METTL6, tRNA N(3)-cytidine methyltransferase METTL6 in Homo sapiens [Q8TCB7]

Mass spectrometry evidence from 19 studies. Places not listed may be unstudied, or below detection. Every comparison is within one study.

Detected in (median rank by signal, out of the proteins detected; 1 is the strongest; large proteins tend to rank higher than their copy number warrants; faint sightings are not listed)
• JeKo-1 cells; #1900 of 5500 (1 study)
• memory T cells; #2700 of 5500 (1 study)
• naive T cells; #2900 of 5400 (1 study)
• mammary epithelial and breast cancer cell lines; #2900 of 4300 (1 study)
• A549 cells; #4600 of 7900 (1 study)
• HEK293T cells; #4500 of 7000 (2 studies, 3800 to 5200)
• RC-K8 cells; #4900 of 7800 (1 study)
• MAST109 cells; #5600 of 8700 (1 study)
• Mast97 cells; #5800 of 8700 (1 study)
• HEK293 cells; #6100 of 9200 (3 studies, 5200 to 7300)
• SH-SY5Y cells; #6000 of 8700 (1 study)

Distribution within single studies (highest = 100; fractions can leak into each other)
• LCC2 cells 100, MCF7 cells 78, HCC1937 cells 76, SK-BR-3 cells 74, down to HCC1187 cells 52

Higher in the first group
• human HT-1080 fibrosarcoma cells; elesclomol with CuCl2 vs vehicle (DMSO): 1.3× (n=3)
• H9 human embryonic stem cells differentiating into induced neurons by NGN2 induction; day 1 vs day 0 of neuronal differentiation: 2.2× (n=2)
• H9 human embryonic stem cells differentiating into induced neurons by NGN2 induction; day 2 vs day 0 of neuronal differentiation: 2× (n=2)
• H9 human embryonic stem cells differentiating into induced neurons by NGN2 induction; day 4 vs day 0 of neuronal differentiation: 2.2× (n=2)
• H9 human embryonic stem cells differentiating into induced neurons by NGN2 induction; day 6 vs day 0 of neuronal differentiation: 2.5× (n=2)
• H9 human embryonic stem cells differentiating into induced neurons by NGN2 induction; day 12 vs day 0 of neuronal differentiation: 1.6× (n=2)
• human induced pluripotent stem cells differentiated into keratinocytes in culture; passage 0 vs day 17 of differentiation: 1.8× (n=5)

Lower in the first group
• human PSN1 pancreatic cancer cells; JNJ-64619178 plus indisulam (96 h) vs DMSO: 1.8× (n=8)
• human ReNcell neural stem cells differentiated into neurons; day 8 vs day 0 of neuronal induction, 2D culture: 1.6× (n=2)
• human ReNcell neural stem cells differentiated into neurons; day 18 vs day 0 of neuronal induction, 2D culture: 1.5× (n=2)

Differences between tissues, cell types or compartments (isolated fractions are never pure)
• human HEK293T cells expressing cleavable epitope-tagged SEC61b; microsomes vs cell lysate: 1.8× lower (n=3)

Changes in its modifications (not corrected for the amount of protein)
• S274 phosphorylation (Q8TCB7): human OVCAR5 ovarian cancer cells; cisplatin for 24 h vs untreated, V5 control cells: quantified only in V5 untreated (n=4)
• S274 phosphorylation (Q8TCB7): human OVCAR5 ovarian cancer cells; cisplatin for 24 h vs untreated, V5-CT45 cells: quantified only in CT45 untreated (n=4)
• S274 phosphorylation (Q8TCB7): human RPE1 epithelial cells; DYRK1B-SFB overexpression (doxycycline, 36 h) vs DYRK1B control line: 1.7× higher (n=2)